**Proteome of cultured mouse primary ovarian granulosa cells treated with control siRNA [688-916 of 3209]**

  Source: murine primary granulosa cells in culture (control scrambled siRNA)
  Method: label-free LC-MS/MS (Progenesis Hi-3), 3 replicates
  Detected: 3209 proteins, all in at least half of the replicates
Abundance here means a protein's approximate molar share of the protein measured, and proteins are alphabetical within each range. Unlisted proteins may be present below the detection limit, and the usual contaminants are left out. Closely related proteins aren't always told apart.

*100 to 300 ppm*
{"symbol": "Acaca", "name": "Acetyl-CoA carboxylase 1"}
{"symbol": "Acadl/Fbxl7", "name": "Long-chain specific acyl-CoA dehydrogenase, mitochondrial"}
{"symbol": "Acadvl", "name": "Very long-chain specific acyl-CoA dehydrogenase, mitochondrial"}
{"symbol": "Acat2", "name": "Acetyl-CoA acetyltransferase, cytosolic"}
{"symbol": "Adh1", "name": "Alcohol dehydrogenase 1"}
{"symbol": "Ahsa1", "name": "Activator of 90 kDa heat shock protein ATPase homolog 1"}
{"symbol": "Alad", "name": "Delta-aminolevulinic acid dehydratase"}
{"symbol": "Alg2", "name": "Alpha-1,3/1,6-mannosyltransferase ALG2"}
{"symbol": "Anxa4", "name": "Annexin A4"}
{"symbol": "Ap2b1", "name": "AP-2 complex subunit beta"}
{"symbol": "Ap2m1", "name": "AP-2 complex subunit mu"}
{"symbol": "Api5", "name": "Apoptosis inhibitor 5"}
{"symbol": "Arpc3", "name": "Actin-related protein 2/3 complex subunit 3"}
{"symbol": "Arpc4", "name": "Actin-related protein 2/3 complex subunit 4"}
{"symbol": "Asl", "name": "Argininosuccinate lyase"}
{"symbol": "Atox1", "name": "Copper transport protein ATOX1"}
{"symbol": "Atp5mk", "name": "ATP synthase F(0) complex subunit k, mitochondrial"}
{"symbol": "Atp6v1a", "name": "V-type proton ATPase catalytic subunit A"}
{"symbol": "Atp6v1b2", "name": "V-type proton ATPase subunit B, brain isoform"}
{"symbol": "Bak1", "name": "Bcl-2 homologous antagonist/killer"}
{"symbol": "Cand2", "name": "Cullin-associated NEDD8-dissociated protein 2"}
{"symbol": "Capg", "name": "Macrophage-capping protein"}
{"symbol": "Cat", "name": "Catalase"}
{"symbol": "Cav1", "name": "Caveolin-1"}
{"symbol": "Ccdc47", "name": "PAT complex subunit CCDC47"}
{"symbol": "Cdv3", "name": "Protein CDV3"}
{"symbol": "Cisd1", "name": "CDGSH iron-sulfur domain-containing protein 1"}
{"symbol": "Ckap5", "name": "Cytoskeleton-associated protein 5"}
{"symbol": "Clu", "name": "Clusterin"}
{"symbol": "Cmpk1", "name": "UMP-CMP kinase"}
{"symbol": "Cnot1", "name": "CCR4-NOT transcription complex subunit 1"}
{"symbol": "Col1a1", "name": "Collagen alpha-1(I) chain"}
{"symbol": "Col4a1", "name": "Collagen alpha-1(IV) chain"}
{"symbol": "Comtd1", "name": "Catechol O-methyltransferase domain-containing protein 1"}
{"symbol": "Copz1", "name": "Coatomer subunit zeta-1"}
{"symbol": "Cpox", "name": "Oxygen-dependent coproporphyrinogen-III oxidase, mitochondrial"}
{"symbol": "Cpt1a", "name": "Carnitine O-palmitoyltransferase 1, liver isoform"}
{"symbol": "Csnk2a1", "name": "Casein kinase II subunit alpha"}
{"symbol": "Csrp2", "name": "Cysteine and glycine-rich protein 2"}
{"symbol": "Ctsl", "name": "Procathepsin L"}
{"symbol": "Cul5", "name": "Cullin-5"}
{"symbol": "Dbn1", "name": "Drebrin"}
{"symbol": "Dctn2", "name": "Dynactin subunit 2"}
{"symbol": "Ddx39a", "name": "ATP-dependent RNA helicase DDX39A"}
{"symbol": "Decr1", "name": "2,4-dienoyl-CoA reductase [(3E)-enoyl-CoA-producing], mitochondrial"}
{"symbol": "Dlat", "name": "Dihydrolipoyllysine-residue acetyltransferase component of pyruvate dehydrogenase complex, mitochondrial"}
{"symbol": "Dlst", "name": "Dihydrolipoyllysine-residue succinyltransferase component of 2-oxoglutarate dehydrogenase complex, mitochondrial"}
{"symbol": "Dnaja3", "name": "DnaJ homolog subfamily A member 3, mitochondrial"}
{"symbol": "Dnajb4", "name": "DnaJ homolog subfamily B member 4"}
{"symbol": "Dnajc3", "name": "DnaJ homolog subfamily C member 3"}
{"symbol": "Dnm1l", "name": "Dynamin-1-like protein"}
{"symbol": "Ecpas", "name": "Proteasome adapter and scaffold protein ECM29"}
{"symbol": "Eif1", "name": "Eukaryotic translation initiation factor 1"}
{"symbol": "Eif2s2", "name": "Eukaryotic translation initiation factor 2 subunit 2"}
{"symbol": "Eif3b", "name": "Eukaryotic translation initiation factor 3 subunit B"}
{"symbol": "Eif3d", "name": "Eukaryotic translation initiation factor 3 subunit D"}
{"symbol": "Eif3h", "name": "Eukaryotic translation initiation factor 3 subunit H"}
{"symbol": "Eif3i", "name": "Eukaryotic translation initiation factor 3 subunit I"}
{"symbol": "Eif5", "name": "Eukaryotic translation initiation factor 5"}
{"symbol": "Eloc", "name": "Elongin-C"}
{"symbol": "Eprs1", "name": "Bifunctional glutamate/proline--tRNA ligase"}
{"symbol": "Erp29", "name": "Endoplasmic reticulum resident protein 29"}
{"symbol": "Etfb", "name": "Electron transfer flavoprotein subunit beta"}
{"symbol": "Ewsr1", "name": "RNA-binding protein EWS"}
{"symbol": "Fam162a", "name": "Protein FAM162A"}
{"symbol": "Far1", "name": "Fatty acyl-CoA reductase 1"}
{"symbol": "Farsa", "name": "Phenylalanine--tRNA ligase alpha subunit"}
{"symbol": "Fkbp2", "name": "Peptidyl-prolyl cis-trans isomerase FKBP2"}
{"symbol": "Fkbp3", "name": "Peptidyl-prolyl cis-trans isomerase FKBP3"}
{"symbol": "Fxr1", "name": "RNA-binding protein FXR1"}
{"symbol": "Gale", "name": "UDP-glucose 4-epimerase"}
{"symbol": "Galk1", "name": "Galactokinase"}
{"symbol": "Gart", "name": "Trifunctional purine biosynthetic protein adenosine-3"}
{"symbol": "Gcn1", "name": "Stalled ribosome sensor GCN1"}
{"symbol": "Gfpt1", "name": "Glutamine--fructose-6-phosphate aminotransferase [isomerizing] 1"}
{"symbol": "Glod4", "name": "Glyoxalase domain-containing protein 4"}
{"symbol": "Glrx", "name": "Glutaredoxin-1"}
{"symbol": "Gmfb", "name": "Glia maturation factor beta"}
{"symbol": "Gpd2", "name": "Glycerol-3-phosphate dehydrogenase, mitochondrial"}
{"symbol": "Gpx1", "name": "Glutathione peroxidase 1"}
{"symbol": "Grpel1", "name": "GrpE protein homolog 1, mitochondrial"}
{"symbol": "Gspt1", "name": "Eukaryotic peptide chain release factor GTP-binding subunit ERF3A"}
{"symbol": "Gstm2", "name": "Glutathione S-transferase Mu 2"}
{"symbol": "Gstm5", "name": "Glutathione S-transferase Mu 5"}
{"symbol": "Hadhb", "name": "Trifunctional enzyme subunit beta, mitochondrial"}
{"symbol": "Hm13", "name": "Signal peptide peptidase"}
{"symbol": "Hmgcs1", "name": "Hydroxymethylglutaryl-CoA synthase, cytoplasmic"}
{"symbol": "Hnrnpa0", "name": "Heterogeneous nuclear ribonucleoprotein A0"}
{"symbol": "Hnrnpc", "name": "Heterogeneous nuclear ribonucleoproteins C1/C2"}
{"symbol": "Hpcal1", "name": "Hippocalcin-like protein 1"}
{"symbol": "Hprt1", "name": "Hypoxanthine-guanine phosphoribosyltransferase"}
{"symbol": "Hypk", "name": "Huntingtin-interacting protein K"}
{"symbol": "Idi1", "name": "Isopentenyl-diphosphate Delta-isomerase 1"}
{"symbol": "Ier3ip1", "name": "Immediate early response 3-interacting protein 1"}
{"symbol": "Ilf2", "name": "Interleukin enhancer-binding factor 2"}
{"symbol": "Immt", "name": "MICOS complex subunit Mic60"}
{"symbol": "Impa1", "name": "Inositol monophosphatase 1"}
{"symbol": "Ipo7", "name": "Importin-7"}
{"symbol": "Ist1", "name": "IST1 homolog"}
{"symbol": "Itga3", "name": "Integrin alpha-3"}
{"symbol": "Khdrbs1", "name": "KH domain-containing, RNA-binding, signal transduction-associated protein 1"}
{"symbol": "Khsrp", "name": "Far upstream element-binding protein 2"}
{"symbol": "Kif5b", "name": "Kinesin-1 heavy chain"}
{"symbol": "Kpna6", "name": "Importin subunit alpha-7"}
{"symbol": "Krt18", "name": "Keratin, type I cytoskeletal 18"}
{"symbol": "Lamtor5", "name": "Ragulator complex protein LAMTOR5"}
{"symbol": "M6pr", "name": "Cation-dependent mannose-6-phosphate receptor"}
{"symbol": "Manf", "name": "Mesencephalic astrocyte-derived neurotrophic factor"}
{"symbol": "Map1b", "name": "Microtubule-associated protein 1B"}
{"symbol": "Mapk1", "name": "Mitogen-activated protein kinase 1"}
{"symbol": "Mars1", "name": "Methionine--tRNA ligase, cytoplasmic"}
{"symbol": "Mat2a", "name": "S-adenosylmethionine synthase isoform type-2"}
{"symbol": "Matr3", "name": "Matrin-3"}
{"symbol": "Mcfd2", "name": "Multiple coagulation factor deficiency protein 2 homolog"}
{"symbol": "Me2", "name": "NAD-dependent malic enzyme, mitochondrial"}
{"symbol": "Mesd", "name": "LRP chaperone MESD"}
{"symbol": "Msi2", "name": "RNA-binding protein Musashi homolog 2"}
{"symbol": "Mtap", "name": "S-methyl-5'-thioadenosine phosphorylase"}
{"symbol": "Mtch1", "name": "Mitochondrial carrier homolog 1"}
{"symbol": "Mtpn", "name": "Myotrophin"}
{"symbol": "Myef2", "name": "Myelin expression factor 2"}
{"symbol": "Nap1l4", "name": "Nucleosome assembly protein 1-like 4"}
{"symbol": "Napa", "name": "Alpha-soluble NSF attachment protein"}
{"symbol": "Ncln", "name": "BOS complex subunit NCLN"}
{"symbol": "Ndufa10", "name": "NADH dehydrogenase [ubiquinone] 1 alpha subcomplex subunit 10, mitochondrial"}
{"symbol": "Nhlrc2", "name": "NHL repeat-containing protein 2"}
{"symbol": "Nmt2", "name": "Glycylpeptide N-tetradecanoyltransferase 2"}
{"symbol": "Nomo1", "name": "BOS complex subunit NOMO1"}
{"symbol": "Ogdh", "name": "2-oxoglutarate dehydrogenase complex component E1"}
{"symbol": "Oxct1", "name": "Succinyl-CoA:3-ketoacid coenzyme A transferase 1, mitochondrial"}
{"symbol": "Pafah1b2", "name": "Platelet-activating factor acetylhydrolase IB subunit alpha2"}
{"symbol": "Paics", "name": "Bifunctional phosphoribosylaminoimidazole carboxylase/phosphoribosylaminoimidazole succinocarboxamide synthetase"}
{"symbol": "Papss1", "name": "Bifunctional 3'-phosphoadenosine 5'-phosphosulfate synthase 1"}
{"symbol": "Pcna", "name": "Proliferating cell nuclear antigen"}
{"symbol": "Pdap1", "name": "28 kDa heat- and acid-stable phosphoprotein"}
{"symbol": "Pdcd6ip", "name": "Programmed cell death 6-interacting protein"}
{"symbol": "Pdha1", "name": "Pyruvate dehydrogenase E1 component subunit alpha, somatic form, mitochondrial"}
{"symbol": "Pex19", "name": "Peroxisomal biogenesis factor 19"}
{"symbol": "Pitpna", "name": "Phosphatidylinositol transfer protein alpha isoform"}
{"symbol": "Pla2g4a", "name": "Cytosolic phospholipase A2"}
{"symbol": "Plec", "name": "Plectin"}
{"symbol": "Plod3", "name": "Multifunctional procollagen lysine hydroxylase and glycosyltransferase LH3"}
{"symbol": "Pls3", "name": "Plastin-3"}
{"symbol": "Pmpca", "name": "Mitochondrial-processing peptidase subunit alpha"}
{"symbol": "Pnp", "name": "Purine nucleoside phosphorylase"}
{"symbol": "Polr2h", "name": "DNA-directed RNA polymerases I, II, and III subunit RPABC3"}
{"symbol": "Ppid", "name": "Peptidyl-prolyl cis-trans isomerase D"}
{"symbol": "Ppp2r2a", "name": "Serine/threonine-protein phosphatase 2A 55 kDa regulatory subunit B alpha isoform"}
{"symbol": "Prdx3", "name": "Thioredoxin-dependent peroxide reductase, mitochondrial"}
{"symbol": "Prep", "name": "Prolyl endopeptidase"}
{"symbol": "Prkar1a", "name": "cAMP-dependent protein kinase type I-alpha regulatory subunit"}
{"symbol": "Prpf8", "name": "Pre-mRNA-processing-splicing factor 8"}
{"symbol": "Psmb3", "name": "Proteasome subunit beta type-3"}
{"symbol": "Psmb5", "name": "Proteasome subunit beta type-5"}
{"symbol": "Psmd11", "name": "26S proteasome non-ATPase regulatory subunit 11"}
{"symbol": "Ptgr1", "name": "Prostaglandin reductase 1"}
{"symbol": "Pxn", "name": "Paxillin"}
{"symbol": "Rab14", "name": "Ras-related protein Rab-14"}
{"symbol": "Rab18", "name": "Ras-related protein Rab-18"}
{"symbol": "Rab6a", "name": "Ras-related protein Rab-6A"}
{"symbol": "Rars1", "name": "Arginine--tRNA ligase, cytoplasmic"}
{"symbol": "Raver1", "name": "Ribonucleoprotein PTB-binding 1"}
{"symbol": "Rbm8a", "name": "RNA-binding protein 8A"}
{"symbol": "Rcn1", "name": "Reticulocalbin-1"}
{"symbol": "Rps23", "name": "Small ribosomal subunit protein uS12"}
{"symbol": "Rras", "name": "Ras-related protein R-Ras"}
{"symbol": "Rrbp1", "name": "Ribosome-binding protein 1"}
{"symbol": "Rrp1", "name": "Ribosomal RNA processing protein 1 homolog A"}
{"symbol": "Rsu1", "name": "Ras suppressor protein 1"}
{"symbol": "Rtcb", "name": "RNA-splicing ligase RtcB homolog"}
{"symbol": "Ruvbl2", "name": "RuvB-like 2"}
{"symbol": "Sae1", "name": "SUMO-activating enzyme subunit 1"}
{"symbol": "Scp2", "name": "Sterol carrier protein 2"}
{"symbol": "Scpep1", "name": "Retinoid-inducible serine carboxypeptidase"}
{"symbol": "Sdha", "name": "Succinate dehydrogenase [ubiquinone] flavoprotein subunit, mitochondrial"}
{"symbol": "Sdhb", "name": "Succinate dehydrogenase [ubiquinone] iron-sulfur subunit, mitochondrial"}
{"symbol": "Sec13", "name": "Protein SEC13 homolog"}
{"symbol": "Sec22b", "name": "Vesicle-trafficking protein SEC22b"}
{"symbol": "Sec23b", "name": "Protein transport protein Sec23B"}
{"symbol": "Septin11", "name": "Septin-11"}
{"symbol": "Septin7", "name": "Septin-7"}
{"symbol": "Sf1", "name": "Splicing factor 1"}
{"symbol": "Sf3b4", "name": "Splicing factor 3B subunit 4"}
{"symbol": "Sfxn3", "name": "Sideroflexin-3"}
{"symbol": "Sgpl1", "name": "Sphingosine-1-phosphate lyase 1"}
{"symbol": "Slc25a11", "name": "Mitochondrial 2-oxoglutarate/malate carrier protein"}
{"symbol": "Slc25a12", "name": "Electrogenic aspartate/glutamate antiporter SLC25A12, mitochondrial"}
{"symbol": "Slc39a7", "name": "Zinc transporter SLC39A7"}
{"symbol": "Snrnp200", "name": "U5 small nuclear ribonucleoprotein 200 kDa helicase"}
{"symbol": "Snrnp70", "name": "U1 small nuclear ribonucleoprotein 70 kDa"}
{"symbol": "Snrpd2", "name": "Small nuclear ribonucleoprotein Sm D2"}
{"symbol": "Sod2", "name": "Superoxide dismutase [Mn], mitochondrial"}
{"symbol": "Sptbn1", "name": "Spectrin beta chain, non-erythrocytic 1"}
{"symbol": "Sqstm1", "name": "Sequestosome-1"}
{"symbol": "Srm", "name": "Spermidine synthase"}
{"symbol": "Srp54", "name": "Signal recognition particle subunit SRP54"}
{"symbol": "Srsf1", "name": "Serine/arginine-rich splicing factor 1"}
{"symbol": "Srsf3", "name": "Serine/arginine-rich splicing factor 3"}
{"symbol": "Srsf4", "name": "Serine/arginine-rich splicing factor 4"}
{"symbol": "Ssb", "name": "Lupus La protein homolog"}
{"symbol": "Stag2", "name": "Cohesin subunit SA-2"}
{"symbol": "Stoml2", "name": "Stomatin-like protein 2, mitochondrial"}
{"symbol": "Strap", "name": "Serine-threonine kinase receptor-associated protein"}
{"symbol": "Stt3a", "name": "Dolichyl-diphosphooligosaccharide--protein glycosyltransferase subunit STT3A"}
{"symbol": "Sub1", "name": "Activated RNA polymerase II transcriptional coactivator p15"}
{"symbol": "Sugt1", "name": "Protein SGT1 homolog"}
{"symbol": "Syap1", "name": "Synapse-associated protein 1"}
{"symbol": "Tbca", "name": "Tubulin-specific chaperone A"}
{"symbol": "Tcea1", "name": "Transcription elongation factor A protein 1"}
{"symbol": "Tecr", "name": "Very-long-chain enoyl-CoA reductase"}
{"symbol": "Tgfb1i1", "name": "Transforming growth factor beta-1-induced transcript 1 protein"}
{"symbol": "Thumpd3", "name": "tRNA (guanine(6)-N(2))-methyltransferase THUMP3"}
{"symbol": "Timm23", "name": "Mitochondrial import inner membrane translocase subunit Tim23"}
{"symbol": "Tln2", "name": "Talin-2"}
{"symbol": "Tmod3", "name": "Tropomodulin-3"}
{"symbol": "Tom1", "name": "Target of Myb1 membrane trafficking protein"}
{"symbol": "Tomm22", "name": "Mitochondrial import receptor subunit TOM22 homolog"}
{"symbol": "Tomm40", "name": "Mitochondrial import receptor subunit TOM40 homolog"}
{"symbol": "Tpd52l2", "name": "Tumor protein D54"}
{"symbol": "Trmt112", "name": "Multifunctional methyltransferase subunit TRM112-like protein"}
{"symbol": "Txndc12", "name": "Thioredoxin domain-containing protein 12"}
{"symbol": "U2af2", "name": "Splicing factor U2AF 65 kDa subunit"}
{"symbol": "Uba1y", "name": "Ubiquitin-like modifier-activating enzyme 1 Y"}
{"symbol": "Ubap2l", "name": "Ubiquitin-associated protein 2-like"}
{"symbol": "Unc45a", "name": "Protein unc-45 homolog A"}
{"symbol": "Uqcrb", "name": "Cytochrome b-c1 complex subunit 7"}
{"symbol": "Uqcrfs1", "name": "Cytochrome b-c1 complex subunit Rieske, mitochondrial"}
{"symbol": "Usp14", "name": "Ubiquitin carboxyl-terminal hydrolase 14"}
{"symbol": "Usp7", "name": "Ubiquitin carboxyl-terminal hydrolase 7"}